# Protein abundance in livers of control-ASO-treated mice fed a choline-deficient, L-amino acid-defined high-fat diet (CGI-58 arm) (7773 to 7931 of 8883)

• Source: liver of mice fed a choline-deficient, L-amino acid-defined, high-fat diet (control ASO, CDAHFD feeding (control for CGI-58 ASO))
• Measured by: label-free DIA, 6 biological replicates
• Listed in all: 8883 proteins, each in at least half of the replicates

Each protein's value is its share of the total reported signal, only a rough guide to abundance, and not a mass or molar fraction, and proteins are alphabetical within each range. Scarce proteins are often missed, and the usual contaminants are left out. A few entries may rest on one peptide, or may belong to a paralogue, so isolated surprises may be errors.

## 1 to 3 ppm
Adcy6 (Adenylate cyclase type 6); Ahsp (Alpha-hemoglobin-stabilizing protein); Ajuba (LIM domain-containing protein ajuba); Arhgap10 (Rho GTPase-activating protein 10); Bhlhe41/Bhlhe40 (Class E basic helix-loop-helix protein 41); Casd1 (N-acetylneuraminate (7)9-O-acetyltransferase); Cep131 (Centrosomal protein of 131 kDa); Clcn4 (H(+)/Cl(-) exchange transporter 4); Crtc1 (CREB-regulated transcription coactivator 1); Dclk1 (Serine/threonine-protein kinase DCLK1); Desi2 (Deubiquitinase DESI2); Dse (Dermatan-sulfate epimerase); Ednrb (Endothelin receptor type B); Eri1 (3'-5' exoribonuclease 1); F3 (Tissue factor); Foxa2 (Hepatocyte nuclear factor 3-beta); Gas7 (Growth arrest-specific protein 7); Gramd1c (Protein Aster-C).
Hdac4 (Histone deacetylase 4); Heca (Hdc homolog, cell cycle regulator); Hus1 (Checkpoint protein HUS1); Il17ra (Interleukin-17 receptor A); Ipmk (Inositol polyphosphate multikinase); Irak2 (Interleukin-1 receptor-associated kinase-like 2); Kbtbd11 (Kelch repeat and BTB domain-containing protein 11); Kcnk5 (Potassium channel TASK2); Kirrel1 (Kin of IRRE-like protein 1); Kmt2d (Histone-lysine N-methyltransferase 2D); Lrp4 (Low-density lipoprotein receptor-related protein 4); Lrrc58 (Leucine-rich repeat-containing protein 58); Megf9 (Multiple epidermal growth factor-like domains protein 9); Mfap2 (Microfibrillar-associated protein 2); Mmachc (Cyanocobalamin reductase / alkylcobalamin dealkylase); Mon1b (Vacuolar fusion protein MON1 homolog B); Msh3 (DNA mismatch repair protein Msh3); Nfkbie (NF-kappa-B inhibitor epsilon).
Nhsl2 (NHS-like protein 2); Ninj1 (Ninjurin-1); Nrp2 (Neuropilin-2); Osbpl5 (Oxysterol-binding protein-related protein 5); Pomgnt2 (Protein O-linked-mannose beta-1,4-N-acetylglucosaminyltransferase 2); Prdm10 (PR domain zinc finger protein 10); Q80X32 (UPF0461 protein C5orf24 homolog); Rbmx2 (RNA-binding motif protein, X-linked 2); Rif1 (Telomere-associated protein RIF1); Sell (L-selectin); Slc16a12 (Monocarboxylate transporter 12); Snx16 (Sorting nexin-16); Stfa2 (Stefin-2); Tprn (Taperin); Trmt10a (tRNA methyltransferase 10 homolog A); Ttf2 (Transcription termination factor 2); Ube2s (Ubiquitin-conjugating enzyme E2 S); Wbp1l (WW domain binding protein 1-like).
Wdr53 (WD repeat-containing protein 53); Xpa (DNA repair protein complementing XP-A cells homolog); Zbtb21 (Zinc finger and BTB domain containing 21); Zfp28/Znf18/Znf235/… (Zinc finger protein 28).

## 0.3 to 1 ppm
Abl1 (Tyrosine-protein kinase ABL1); Aebp1 (Adipocyte enhancer-binding protein 1); Alox5 (Polyunsaturated fatty acid 5-lipoxygenase); Amn1 (Protein AMN1 homolog); B4galt7 (Beta-1,4-galactosyltransferase 7); Card10 (Caspase recruitment domain-containing protein 10); Ccndbp1 (Cyclin-D1-binding protein 1); Cd72 (B-cell differentiation antigen CD72); Cfap298 (Cilia- and flagella-associated protein 298); Chi3l1 (Chitinase-3-like protein 1); Ctnnal1 (Alpha-catulin); Cul7 (Cullin-7); Cyp2s1 (Cytochrome P450 2S1); Cystm1 (Cysteine-rich and transmembrane domain-containing protein 1); Cyth2 (Cytohesin-2).
Dtx2 (Probable E3 ubiquitin-protein ligase DTX2); Eaf1 (ELL-associated factor 1); Ercc1 (DNA excision repair protein ERCC-1); F8 (Coagulation factor VIII); Fbxl17 (F-box/LRR-repeat protein 17); Fhip2b (FHF complex subunit HOOK-interacting protein 2B); Fitm1 (Fat storage-inducing transmembrane protein 1); Frs2 (Fibroblast growth factor receptor substrate 2); Fut8 (Alpha-(1,6)-fucosyltransferase); Gcnt4 (Beta-1,3-galactosyl-O-glycosyl-glycoprotein beta-1,6-N-acetylglucosaminyltransferase 4); Gna14 (Guanine nucleotide-binding protein subunit alpha-14); Golt1a (Vesicle transport protein GOT1A); Gp5 (Platelet glycoprotein V); Gulp1 (PTB domain-containing engulfment adapter protein 1); Hmg20b (SWI/SNF-related matrix-associated actin-dependent regulator of chromatin subfamily E member 1-related).
Ift27 (Intraflagellar transport protein 27 homolog); Igf2bp3 (Insulin-like growth factor 2 mRNA-binding protein 3); Irf2 (Interferon regulatory factor 2); Irf7 (Interferon regulatory factor 7); Kansl2 (KAT8 regulatory NSL complex subunit 2); Kctd20 (BTB/POZ domain-containing protein KCTD20); Loxl1 (Lysyl oxidase homolog 1); Loxl2 (Lysyl oxidase homolog 2); Lrrc28 (Leucine-rich repeat-containing protein 28); Lrrc32 (Transforming growth factor beta activator LRRC32); Lurap1l (Leucine rich adaptor protein 1-like); Ly6c2 (Lymphocyte antigen 6C2); Malt1 (Mucosa-associated lymphoid tissue lymphoma translocation protein 1 homolog); Manbal (Protein MANBAL); Manea (Glycoprotein endo-alpha-1,2-mannosidase).
Nat1 (Arylamine N-acetyltransferase 1); Natd1 (Protein NATD1); Nepro (Nucleolus and neural progenitor protein); Nhlrc1 (E3 ubiquitin-protein ligase NHLRC1); Noct (Nocturnin); Parp2 (Poly [ADP-ribose] polymerase 2); Pgam2 (Phosphoglycerate mutase 2); Pgcka1 (PDCD10 and GCKIII kinases-associated protein 1); Phldb3 (Pleckstrin homology like domain, family B, member 3); Pi16 (Peptidase inhibitor 16); Pigq (Phosphatidylinositol N-acetylglucosaminyltransferase subunit Q); Pja2 (E3 ubiquitin-protein ligase Praja-2); Plekhg5 (Pleckstrin homology domain-containing family G member 5); Plekhh3 (Pleckstrin homology domain-containing family H member 3); Poll (DNA polymerase lambda).
Ppp2r5b (Serine/threonine-protein phosphatase 2A 56 kDa regulatory subunit beta isoform); Prap1 (Proline-rich acidic protein 1); Prim1 (DNA primase small subunit); Ptdss2 (Phosphatidylserine synthase 2); Rasa4 (Ras GTPase-activating protein 4); Relb (Transcription factor RelB); Rhou (Rho-related GTP-binding protein RhoU); Rin2 (Ras and Rab interactor 2); Rnf216 (E3 ubiquitin-protein ligase RNF216); Rnf4 (E3 ubiquitin-protein ligase RNF4); Rnft1 (E3 ubiquitin-protein ligase RNFT1); Rrn3 (RNA polymerase I-specific transcription initiation factor RRN3); Sema4c (Semaphorin-4C); Sh3bp5 (SH3 domain-binding protein 5); Slc12a6 (Solute carrier family 12 member 6).
Slc17a5 (Sialin); Slc25a35 (Solute carrier family 25 member 35); Slc25a47 (Solute carrier family 25 member 47); Slc43a2 (Large neutral amino acids transporter small subunit 4); Slfn9 (Schlafen family member 9); Syde1 (Rho GTPase-activating protein SYDE1); Syn1 (Synapsin-1); Syn2 (Synapsin-2); Tada1 (Transcriptional adapter 1); Taf8 (Transcription initiation factor TFIID subunit 8); Tcf7l2/Tcf7/Lef1 (Transcription factor 7-like 2); Tenm3 (Teneurin-3); Tfpt (TCF3 fusion partner homolog); Ticam1 (TIR domain-containing adapter molecule 1); Traf3 (TNF receptor-associated factor 3).
Traf7 (E3 ubiquitin-protein ligase TRAF7); Usp28 (Ubiquitin carboxyl-terminal hydrolase 28); Vill (Villin-like protein); Vipr1 (Vasoactive intestinal polypeptide receptor 1); Vwce (von Willebrand factor C and EGF domain-containing protein); Zbtb1 (Zinc finger and BTB domain-containing protein 1); Zcchc10 (Zinc finger CCHC domain-containing protein 10); Zfp37/Znf431 (Zinc finger protein 37); Znf106 (Zinc finger protein 106); Znf385b (Zinc finger protein 385B); Znf428 (Zinc finger protein 428).